**Gallus gallus SMAP2, Stromal membrane-associated protein 2**

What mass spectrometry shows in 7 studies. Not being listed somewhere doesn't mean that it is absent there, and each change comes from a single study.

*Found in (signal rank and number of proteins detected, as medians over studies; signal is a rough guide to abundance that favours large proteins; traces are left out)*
- DT40 cells [rank 2600 of 5100 (2 studies, 1700 to 3500)]
- liver [rank 2800 of 5300 (1 study)]
- brain [rank 3100 of 6300 (1 study)]
- bursa of Fabricius (Gallus gallus with Reticuloendotheliosis virus) [rank 3300 of 5600 (1 study)]
- chondrogenic micromass culture [rank 3800 of 5900 (1 study)]

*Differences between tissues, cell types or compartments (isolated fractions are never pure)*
- Gallus gallus embryo cells; migrasomes (collagen) vs cell body: 1.5x lower (n=3)
- Gallus gallus embryo cells; migrasomes (trypsin) vs cell body: 1.6x lower (n=2)